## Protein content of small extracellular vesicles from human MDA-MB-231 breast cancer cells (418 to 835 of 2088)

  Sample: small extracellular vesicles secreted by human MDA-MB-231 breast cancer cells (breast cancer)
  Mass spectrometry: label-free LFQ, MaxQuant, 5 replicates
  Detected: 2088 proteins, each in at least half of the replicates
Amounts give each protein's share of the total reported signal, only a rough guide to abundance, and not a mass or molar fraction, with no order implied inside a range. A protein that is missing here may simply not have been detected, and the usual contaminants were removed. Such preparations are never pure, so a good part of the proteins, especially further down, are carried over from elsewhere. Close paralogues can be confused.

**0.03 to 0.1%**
  ADH5 [P11766]	usual location: cytoplasm
  AKR1A1 [P14550]	usual location: cytoplasm and cytosol
  ALCAM [Q13740]	usual location: cell membrane and cell projection
  AP2M1 [Q96CW1]	usual location: cell membrane and membrane
  ARPC1B [O15143]	usual location: cytoplasm and cytoskeleton
  ARPC3 [O15145]	usual location: cytoplasm and cytoskeleton
  ASAP2 [O43150]	usual location: cytoplasm and Golgi
  CAPN1 [P07384]	usual location: cytoplasm and cell membrane
  CAVIN1 [Q6NZI2]	usual location: membrane and caveola
  CBR1 [P16152]	usual location: cytoplasm
  CCT7 [Q99832]	usual location: cytoplasm
  CD46 [P15529]	usual location: cytoplasmic vesicle and secretory vesicle
  CDC37 [Q16543]	usual location: cytoplasm
  CDK1 [P06493]	usual location: nucleus and cytoplasm
  CFL2 [Q9Y281]	usual location: nucleus and cytoplasm
  CNDP2 [Q96KP4]	usual location: cytoplasm
  CSRP1 [P21291]	usual location: nucleus
  DYNC1H1 [Q14204]	usual location: cytoplasm and cytoskeleton
  ENO2 [P09104]	usual location: cytoplasm and cell membrane
  FGFBP1 [Q14512]	usual location: secreted and extracellular space
  FLNC [Q14315]	usual location: cytoplasm and membrane
  GIPC1 [O14908]	usual location: cytoplasm and membrane
  GMFB [P60983]
  GNAI1 [P63096]	usual location: nucleus and cytoplasm
  GNG10 [P50151]	usual location: cell membrane
  HEBP1 [Q9NRV9]	usual location: cytoplasm
  HEG1 [Q9ULI3]	usual location: cell membrane and cell junction
  HNRNPD [Q14103]	usual location: nucleus and cytoplasm
  HPCAL1/HPCA [P37235]	usual location: membrane
  IFITM3 [Q01628]	usual location: cell membrane and late endosome membrane
  ISG15 [P05161]	usual location: cytoplasm and secreted
  LAMP2 [P13473]	usual location: lysosome and endosome membrane
  LTA4H [P09960]	usual location: cytoplasm
  MAPRE1 [Q15691]	usual location: cytoplasm and cytoskeleton
  MCAM [P43121]	usual location: membrane
  MDH2 [P40926]	usual location: mitochondrion
  OLA1 [Q9NTK5]	usual location: cytoplasm and nucleus
  P4HB [P07237]	usual location: endoplasmic reticulum and melanosome
  PA2G4 [Q9UQ80]	usual location: cytoplasm and nucleus
  PAFAH1B1 [P43034]	usual location: cytoplasm and cytoskeleton
  PAFAH1B3 [Q15102]	usual location: cytoplasm
  PCBP2 [Q15366]	usual location: nucleus and cytoplasm
  PCMT1 [P22061]	usual location: cytoplasm and cytosol
  PCNA [P12004]	usual location: nucleus
  PDCD10 [Q9BUL8]	usual location: cytoplasm and Golgi
  PDIA3 [P30101]	usual location: endoplasmic reticulum and melanosome
  PFKL [P17858]	usual location: cytoplasm
  PGD [P52209]	usual location: cytoplasm
  PLAU [P00749]	usual location: secreted
  PLCB3 [Q01970]	usual location: cytoplasm and membrane
  PLXNA1 [Q9UIW2]	usual location: cell membrane
  PPIB [P23284]	usual location: virion and endoplasmic reticulum
  PPP3CA [Q08209]	usual location: cytoplasm and cell membrane
  PSMB4 [P28070]	usual location: cytoplasm and nucleus
  PSME1 [Q06323]
  PTPRA [P18433]	usual location: cell membrane and cell junction
  PTPRG [P23470]	usual location: membrane
  PXDN [Q92626]	usual location: secreted and extracellular space
  RAB11B [Q15907]	usual location: recycling endosome membrane and cytoplasmic vesicle
  RAB2A [P61019]	usual location: endoplasmic reticulum and melanosome
  RAB34 [Q9BZG1]	usual location: cytoplasm and Golgi
  RAB8B [Q92930]	usual location: cell membrane and cytoplasmic vesicle
  RACK1 [P63244]	usual location: cell membrane and cytoplasm
  RAD23B [P54727]	usual location: nucleus and cytoplasm
  RANBP1 [P43487]
  RDX [P35241]	usual location: cell membrane and cytoplasm
  RPL13 [P26373]	usual location: cytoplasm
  RPL19 [P84098]	usual location: cytoplasm
  RPL22 [P35268]	usual location: cytoplasm
  RPL27 [P61353]	usual location: cytoplasm and cytosol
  RPL27A [P46776]	usual location: cytoplasm
  RPL30 [P62888]	usual location: cytoplasm
  RPL7 [P18124]	usual location: cytoplasm
  RPS15A [P62244]	usual location: cytoplasm and nucleus
  RPS2 [P15880]	usual location: cytoplasm and nucleus
  RPS4X [P62701]	usual location: cytoplasm and nucleus
  S100A13 [Q99584]	usual location: cytoplasm and secreted
  SERPINE1 [P05121]	usual location: secreted
  SLC2A3/SLC2A14 [P11169]	usual location: cell membrane and perikaryon
  SLC44A1 [Q8WWI5]	usual location: cell membrane and mitochondrion
  SPTBN1 [Q01082]	usual location: cytoplasm and cytoskeleton
  SRI [P30626]	usual location: cytoplasm and sarcoplasmic reticulum membrane
  STX3 [Q13277]	usual location: apical cell membrane and nucleus
  STXBP3 [O00186]	usual location: cytoplasm and cytosol
  TALDO1 [P37837]	usual location: nucleus and cytoplasm
  TCP1 [P17987]	usual location: cytoplasm and cytosol
  TFG [Q92734]	usual location: endoplasmic reticulum
  THBD [P07204]	usual location: membrane
  TIMP1 [P01033]	usual location: secreted
  TPD52L2 [O43399]
  TSPAN14 [Q8NG11]	usual location: cell membrane
  TSPAN4 [O14817]	usual location: cell membrane
  TUBB6 [Q9BUF5]	usual location: cytoplasm and cytoskeleton
  TXNRD1 [Q16881]	usual location: cytoplasm and nucleus
  UGP2 [A0A7I2YQ74]
  USP9X [Q93008]	usual location: cytoplasm and cytosol
  VCAN [P13611]	usual location: secreted and extracellular space
  VPS35 [Q96QK1]	usual location: cytoplasm and membrane

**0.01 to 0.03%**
  A8K8U3 Calcium-transporting ATPase
  ABCC1 [P33527]	usual location: cell membrane and basolateral cell membrane
  ABI1 [Q8IZP0]	usual location: cytoplasm and nucleus
  ACAN [P16112]	usual location: secreted and extracellular space
  ACO1 [P21399]	usual location: cytoplasm and cytosol
  ACOT7 [O00154]	usual location: cytoplasm and cytosol
  ACTR1A [P61163]	usual location: cytoplasm and cytoskeleton
  ADAM17 [P78536]	usual location: cell membrane
  ADAM9 [Q13443]	usual location: cell membrane and secreted
  ADD1 [P35611]	usual location: cytoplasm and cytoskeleton
  ADK [P55263]	usual location: nucleus and cytoplasm
  ADSL [P30566]
  ADSS2 [P30520]	usual location: cytoplasm and mitochondrion
  AIDA [Q96BJ3]
  AKR7A2 [O43488]	usual location: mitochondrion and Golgi
  ALDOB [P05062]	usual location: cytoplasm and cytosol
  ANO6 [Q4KMQ2]	usual location: cell membrane
  AP2A1 [O95782]	usual location: cell membrane and membrane
  ARCN1 [P48444]	usual location: cytoplasm and Golgi
  ARF5 [P84085]	usual location: Golgi and cytoplasm
  ARHGDIB [P52566]	usual location: cytoplasm and cytosol
  ARL3 [P36405]	usual location: Golgi and cytoplasm
  ARL8A/ARL8B [Q96BM9]	usual location: late endosome membrane and lysosome
  ARRDC1 [Q8N5I2]	usual location: cell membrane
  ATIC [P31939]	usual location: cytoplasm and cytosol
  B4DE59 cDNA FLJ60424, highly similar to Junction plakoglobin
  BLVRA [P53004]	usual location: cytoplasm and cytosol
  BLVRB [P30043]	usual location: cytoplasm
  BTN2A1 [Q7KYR7]	usual location: membrane
  BTN3A3 [O00478]	usual location: cell membrane
  C1QTNF3 [Q9BXJ4]	usual location: secreted
  CA12 [O43570]	usual location: membrane and cell membrane
  CACYBP [Q9HB71]	usual location: nucleus and cytoplasm
  CALB2 [P22676]	usual location: synapse and cell projection
  CALD1 [Q05682]	usual location: cytoplasm and cytoskeleton
  CAND1 [Q86VP6]	usual location: cytoplasm and nucleus
  CAPZA2 [P47755]
  CAST [P20810]
  CBR3 [O75828]	usual location: cytoplasm
  CCN2 [P29279]	usual location: secreted and extracellular space
  CCT5 [P48643]	usual location: cytoplasm and cytoskeleton
  CD276 [Q5ZPR3]	usual location: membrane
  CD40 [P25942]	usual location: cell membrane and secreted
  CD99L2 [Q8TCZ2]	usual location: cell membrane and cell junction
  CDA [P32320]
  CDH11 [P55287]	usual location: cell membrane
  CHMP1A [Q9HD42]	usual location: cytoplasm and endosome membrane
  CHMP3 [Q9Y3E7]	usual location: cytoplasm and cytosol
  CHMP5 [Q9NZZ3]	usual location: cytoplasm and cytosol
  CHMP6 [Q96FZ7]	usual location: endomembrane system and endosome membrane
  CHP1 [Q99653]	usual location: nucleus and cytoplasm
  CKMT1A [P12532]	usual location: mitochondrion
  CLDND1 [Q9NY35]	usual location: cell junction and tight junction
  CLTB [P09497]	usual location: cytoplasmic vesicle membrane and membrane
  CMPK1 [P30085]	usual location: nucleus and cytoplasm
  CMTM7 [Q96FZ5]	usual location: membrane
  CNN2 [Q99439]
  CNN3 [Q15417]
  COL12A1 [Q99715]	usual location: secreted and extracellular space
  COPA [P53621]	usual location: cytoplasm and Golgi
  COPB1 [P53618]	usual location: cytoplasm and Golgi
  COPB2 [P35606]	usual location: cytoplasm and cytosol
  CORO1B [Q9BR76]	usual location: cytoplasm and cytoskeleton
  CRIP2 [P52943]
  CUL5 [Q93034]	usual location: nucleus
  CYFIP1 [Q7L576]	usual location: cytoplasm and perinuclear region
  DARS1 [P14868]	usual location: cytoplasm and cytosol
  DBI [P07108]	usual location: endoplasmic reticulum and Golgi
  DDAH1 [O94760]
  DDAH2 [O95865]	usual location: cytoplasm and mitochondrion
  DDT/DDTL [P30046]	usual location: cytoplasm
  DDX3X [O00571]	usual location: cell membrane and nucleus
  DENR [O43583]	usual location: cytoplasm
  DMD [P11532]	usual location: cell membrane and sarcolemma
  DNAJA1 [P31689]	usual location: membrane and cytoplasm
  DNAJA2 [O60884]	usual location: membrane
  DNM2 [P50570]	usual location: cytoplasm and cytoskeleton
  DPP3 [Q9NY33]	usual location: cytoplasm and cytosol
  DSG2 [Q14126]	usual location: cell membrane and cell junction
  DYNLL1 [P63167]	usual location: cytoplasm and cytoskeleton
  DYNLRB1/DYNLRB2 [Q9NP97]	usual location: cytoplasm and cytoskeleton
  EFHD2 [Q96C19]	usual location: membrane raft
  EFR3A [Q14156]	usual location: cell membrane and cytoplasm
  EIF2S1 [P05198]	usual location: cytoplasm and stress granule
  EIF2S2 [P20042]	usual location: cytoplasm and cytosol
  EIF2S3/EIF2S3B [P41091]	usual location: cytoplasm and cytosol
  EIF3F [O00303]	usual location: cytoplasm
  EIF3I [Q13347]	usual location: cytoplasm
  EIF3L [Q9Y262]	usual location: cytoplasm
  EIF4A2 [Q14240]
  EIF4G1 [Q04637]	usual location: cytoplasm and nucleus
  ELOB [Q15370]	usual location: nucleus
  ELOC [Q15369]	usual location: nucleus
  EPB41L2 [O43491]	usual location: cytoplasm and cytoskeleton
  EPCAM [P16422]	usual location: lateral cell membrane and cell junction
  EPRS1 [P07814]	usual location: cytoplasm and cytosol
  ERBIN [Q96RT1]	usual location: cell junction and hemidesmosome
  ESAM [Q96AP7]	usual location: cell junction and adherens junction
  ESD [P10768]	usual location: cytoplasm and cytoplasmic vesicle
  F11R [Q9Y624]	usual location: cell junction and tight junction
  F2RL1 [P55085]	usual location: cell membrane
  FABP5 [Q01469]	usual location: cytoplasm and nucleus
  FAM114A1 [Q8IWE2]	usual location: cytoplasm
  FKBP4 [Q02790]	usual location: cytoplasm and cytosol
  FLOT2 [Q14254]	usual location: cell membrane and membrane
  FMNL2 [Q96PY5]	usual location: cytoplasm
  FRMD6 [Q96NE9]	usual location: cytoplasm and cell membrane
  FTL [P02792]	usual location: cytoplasmic vesicle and autophagosome
  GANAB [Q14697]	usual location: endoplasmic reticulum and Golgi
  GARS1 [P41250]	usual location: cytoplasm and cell projection
  GBE1 [Q04446]
  GBP1 [P32455]	usual location: cytoplasmic vesicle membrane and Golgi
  GCN1 [Q92616]	usual location: cytoplasm
  GGT1/GGT3P/GGT2P [P19440]	usual location: cell membrane
  GGT5 [P36269]	usual location: membrane
  GLIPR2 [Q9H4G4]	usual location: Golgi
  GNPDA1 [P46926]	usual location: cytoplasm
  GOT1 [P17174]	usual location: cytoplasm
  GPX4 [P36969]	usual location: mitochondrion and cytoplasm
  GRB2 [P62993]	usual location: nucleus and cytoplasm
  GRHPR [Q9UBQ7]
  GSS [P48637]
  H1-2/H1-4/H1-3 [P16403]	usual location: nucleus and chromosome
  H2AZ2/H2AZ1 [Q71UI9]	usual location: nucleus and chromosome
  H3BN98 40S ribosomal protein S15a
  HGS [O14964]	usual location: cytoplasm and early endosome membrane
  HLA-C [P10321]	usual location: cell membrane and endoplasmic reticulum
  HNRNPA1/HNRNPA1L3 [P09651]	usual location: nucleus and cytoplasm
  HNRNPAB [Q99729]	usual location: nucleus and cytoplasm
  HNRNPK [A0A994J6U9]
  HPRT1 [P00492]	usual location: cytoplasm
  IDH1 [O75874]	usual location: cytoplasm and cytosol
  IGSF8 [Q969P0]	usual location: cell membrane
  INF2 [Q27J81]	usual location: cytoplasm and perinuclear region
  IPO5 [O00410]	usual location: cytoplasm and nucleus
  IPO7 [O95373]	usual location: cytoplasm and nucleus
  IST1 [P53990]	usual location: cytoplasmic vesicle and cytoplasm
  ITGA1 [P56199]	usual location: membrane
  KIF14 [Q15058]	usual location: nucleus and cytoplasm
  KIF5B [P33176]	usual location: cytoplasm and cytoskeleton
  KRT18 [P05783]	usual location: nucleus and cytoplasm
  KRT19 [P08727]
  KRT7 [P08729]	usual location: cytoplasm
  KRT8 [P05787]	usual location: cytoplasm and nucleus
  LAMA3 [Q16787]	usual location: secreted and extracellular space
  LAP3 [P28838]	usual location: cytoplasm
  LHFPL2 [Q6ZUX7]	usual location: membrane
  LLGL1 [Q15334]	usual location: early endosome membrane and Golgi
  LPAR1 [Q92633]	usual location: cell surface and cell membrane
  LRRC47 [Q8N1G4]
  LSR [Q9BWS2]
  MACROH2A1 [O75367]	usual location: nucleus and chromosome
  MAMDC2 [Q7Z304]	usual location: secreted and extracellular space
  MAP2K2 [P36507]	usual location: cytoplasm and membrane
  MAP4K4 [O95819]	usual location: cytoplasm
  MCTS1/MCTS2 [Q9ULC4]	usual location: cytoplasm
  MDK [P21741]	usual location: secreted
  MMP1 [P03956]	usual location: secreted and extracellular space
  MMP14 [P50281]	usual location: cell membrane and melanosome
  MPZL1 [O95297]	usual location: membrane
  MTHFD1 [P11586]	usual location: cytoplasm
  MTPN [P58546]	usual location: cytoplasm and nucleus
  MYL3/MYL1 [P08590]
  MYO1B [O43795]
  NACA [E9PAV3]	usual location: cytoplasm and nucleus
  NAPA [P54920]	usual location: cell membrane
  NARS1 [O43776]	usual location: cytoplasm
  NCKAP1 [Q9Y2A7]	usual location: cell membrane and cell projection
  NDRG3 [Q9UGV2]
  NECTIN2 [Q92692]	usual location: cell membrane
  NHERF1 [O14745]	usual location: cytoplasm and apical cell membrane
  NPM1 [P06748]	usual location: nucleus and nucleolus
  NUDCD2 [Q8WVJ2]	usual location: chromosome and centromere
  NUDT5 [Q9UKK9]	usual location: nucleus
  NUTF2 [P61970]	usual location: cytoplasm and cytosol
  OTUB1 [Q96FW1]	usual location: cytoplasm
  PABPC1 [P11940]	usual location: cytoplasm and stress granule
  PACSIN2 [Q9UNF0]	usual location: cytoplasm and cytoskeleton
  PAK2 [Q13177]	usual location: cytoplasm and nucleus
  PALM2AKAP2 [Q9Y2D5]	usual location: apical cell membrane
  PDCD5 [O14737]
  PDCD6 [O75340]	usual location: endoplasmic reticulum and cytoplasmic vesicle
  PDIA4 [P13667]	usual location: endoplasmic reticulum and melanosome
  PDIA6 [Q15084]	usual location: endoplasmic reticulum and cell membrane
  PDLIM1 [O00151]	usual location: cytoplasm and cytoskeleton
  PFDN2 [Q9UHV9]	usual location: nucleus and cytoplasm
  PFDN6 [O15212]
  PICALM [Q13492]	usual location: cell membrane and membrane
  PIP4K2A [P48426]	usual location: cell membrane and nucleus
  PITPNB [P48739]	usual location: Golgi and endoplasmic reticulum
  PKP2 [Q99959]	usual location: nucleus and cell junction
  PLAT [P00750]	usual location: secreted and extracellular space
  PNP [P00491]	usual location: cytoplasm
  PPP1CB [P62140]	usual location: cytoplasm and nucleus
  PPP1CC [P36873]	usual location: cytoplasm and nucleus
  PPP2CB [P62714]	usual location: cytoplasm and nucleus
  PPP2R5D [Q14738]	usual location: cytoplasm and nucleus
  PRKCA [P17252]	usual location: cytoplasm and cell membrane
  PRKCI [B5BUK7]
  PRSS23 [O95084]	usual location: secreted
  PSEN1 [P49768]	usual location: endoplasmic reticulum and Golgi
  PSMA2 [P25787]	usual location: cytoplasm and nucleus
  PSMA4 [P25789]	usual location: cytoplasm and nucleus
  PSMB2 [P49721]	usual location: cytoplasm and nucleus
  PSMB3 [P49720]	usual location: cytoplasm and nucleus
  PSMB5 [P28074]	usual location: cytoplasm and nucleus
  PSMB6 [P28072]	usual location: cytoplasm and nucleus
  PSMB7 [Q99436]	usual location: cytoplasm and nucleus
  PSMB8 [P28062]	usual location: cytoplasm and nucleus
  PSMB9 [P28065]	usual location: cytoplasm and nucleus
  PSMD14 [O00487]
  PSMD2 [Q13200]
  PSMD3 [O43242]
  PSMD4 [P55036]
  PSME2 [Q9UL46]
  PTBP1 [P26599]	usual location: nucleus
  PTK7 [Q13308]	usual location: membrane and cell junction
  PTP4A2 [Q12974]	usual location: cell membrane and early endosome
  PTPRE [P23469]	usual location: cell membrane and cytoplasm
  PXN [P49023]	usual location: cytoplasm and cytoskeleton
  PYGL [P06737]	usual location: cytoplasm and cytosol
  RAB21 [Q9UL25]	usual location: endoplasmic reticulum and Golgi
  RAB23 [Q9ULC3]	usual location: cell membrane and cytoplasm
  RAB5A [P20339]	usual location: cell membrane and early endosome membrane
  RAB5B [P61020]	usual location: cell membrane and early endosome membrane
  RANGAP1 [P46060]	usual location: cytoplasm and nucleus
  RAP1GDS1 [P52306]	usual location: cytoplasm and cytosol
  RAP2C [Q9Y3L5]	usual location: cytoplasm and recycling endosome membrane
  RBBP4 [Q09028]	usual location: nucleus and chromosome
  RELL1 [Q8IUW5]	usual location: cell membrane
  REXO2 [Q9Y3B8]	usual location: mitochondrion and cytoplasm
  RHEB [Q15382]	usual location: endomembrane system and lysosome
  RNPEP [Q9H4A4]	usual location: secreted
  RPL10 [P27635]	usual location: cytoplasm
  RPL10A [P62906]	usual location: cytoplasm
  RPL13A [P40429]	usual location: cytoplasm
  RPL14 [Q6IPH7]
  RPL18A [Q02543]	usual location: cytoplasm
  RPL21 [P46778]	usual location: cytoplasm and cytosol
  RPL23A [P62750]	usual location: cytoplasm and nucleus
  RPL24 [P83731]	usual location: cytoplasm
  RPL26 [P61254]	usual location: cytoplasm
  RPL28 [P46779]	usual location: cytoplasm
  RPL3 [P39023]	usual location: nucleus and nucleolus
  RPL31 [P62899]	usual location: cytoplasm
  RPL34 [P49207]	usual location: cytoplasm and cytosol
  RPL35 [P42766]	usual location: cytoplasm
  RPL35A [P18077]	usual location: cytoplasm
  RPL36 [Q9Y3U8]	usual location: cytoplasm and cytosol
  RPL36AL [Q969Q0]	usual location: cytoplasm
  RPL4 [P36578]	usual location: cytoplasm
  RPL5 [P46777]	usual location: cytoplasm and nucleus
  RPL6 [Q02878]	usual location: cytoplasm and cytosol
  RPL7A [P62424]	usual location: cytoplasm
  RPL8 [P62917]	usual location: cytoplasm
  RPL9 [P32969]	usual location: cytoplasm
  RPLP1 [P05386]
  RPS10 [A0A1W2PQS6]
  RPS11 [P62280]	usual location: cytoplasm and nucleus
  RPS12 [P25398]	usual location: cytoplasm and nucleus
  RPS13 [P62277]	usual location: cytoplasm and nucleus
  RPS16 [P62249]	usual location: cytoplasm and nucleus
  RPS19 [P39019]	usual location: cytoplasm and nucleus
  RPS20 [P60866]	usual location: cytoplasm
  RPS21 [P63220]	usual location: cytoplasm and cytosol
  RPS23 [P62266]	usual location: cytoplasm and cytosol
  RPS25 [P62851]	usual location: cytoplasm
  RPS27/RPS27L [P42677]	usual location: cytoplasm and nucleus
  RPS28 [P62857]	usual location: cytoplasm and cytosol
  RPS5 [P46782]	usual location: cytoplasm and nucleus
  RUVBL1 [Q9Y265]	usual location: nucleus and nucleoplasm
  SARS1 [P49591]	usual location: cytoplasm and nucleus
  SCRIB [Q14160]	usual location: cell membrane and cell junction
  SEC13 [P55735]	usual location: cytoplasmic vesicle and copii-coated vesicle membrane
  SFRP1 [Q8N474]	usual location: secreted
  SH3BGRL [O75368]	usual location: cytoplasm and cytosol
  SH3GL1 [Q99961]	usual location: cytoplasm and early endosome membrane
  SKP1 [P63208]
  SLC30A1 [Q9Y6M5]	usual location: cell membrane and basolateral cell membrane
  SLC39A10 [Q9ULF5]	usual location: cell membrane and apical cell membrane
  SLC39A6 [Q13433]	usual location: cell membrane and cell projection
  SLC7A1 [P30825]	usual location: cell membrane
  SLK [Q9H2G2]	usual location: cytoplasm
  SLPI [P03973]	usual location: secreted
  SMS [P52788]
  SOD2 [P04179]	usual location: mitochondrion
  SORD [Q00796]	usual location: mitochondrion and cell projection
  SPTAN1 [Q13813]	usual location: cytoplasm and cytoskeleton
  SRC [P12931]	usual location: cell membrane and mitochondrion
  SRPRA [P08240]	usual location: endoplasmic reticulum
  STAM [Q92783]	usual location: cytoplasm and early endosome membrane
  STEAP3 [Q658P3]	usual location: endosome membrane
  STMN1 [P16949]	usual location: cytoplasm and cytoskeleton
  STXBP2 [Q15833]
  SUGT1 [Q9Y2Z0]	usual location: cytoplasm and nucleus
  SYPL1 [C9JYN0]
  TBCB [Q99426]	usual location: cytoplasm and cytoskeleton
  TES [Q9UGI8]	usual location: cytoplasm and cell junction
  THBS1 [P07996]	usual location: secreted and cell surface
  TPM2 [P07951]	usual location: cytoplasm and cytoskeleton
  TSG101 [Q99816]	usual location: cytoplasm and early endosome membrane
  TSPAN8 [P19075]	usual location: cell membrane
  TTN [Q8WZ42]	usual location: cytoplasm and nucleus
  TXNDC17 [Q9BRA2]	usual location: cytoplasm
  TXNIP [Q9H3M7]	usual location: cytoplasm and nucleus
  UBE2D3/UBE2D2 [P61077]	usual location: cell membrane and endosome membrane
  UBE2M [P61081]
  UBE2Z [Q9H832]	usual location: cytoplasm and nucleus
  UCHL3 [P15374]	usual location: cytoplasm
  USP14 [P54578]	usual location: cytoplasm and cell membrane
  VASP [P50552]	usual location: cytoplasm and cytoskeleton
  VBP1 [P61758]	usual location: cytoplasm and nucleus
  VPS26A [O75436]	usual location: cytoplasm and endosome membrane
  VPS28 [Q9UK41]	usual location: cell membrane and late endosome membrane
  WARS1 [P23381]	usual location: cytoplasm
  YBX1 [P67809]	usual location: cytoplasm and nucleus
  YKT6 [O15498]	usual location: cytoplasm and cytosol
  ZC3H15 [Q8WU90]	usual location: cytoplasm and nucleus
  ZDHHC5 [Q9C0B5]	usual location: cell membrane and synapse
  ZYX [Q15942]	usual location: cytoplasm and cytoskeleton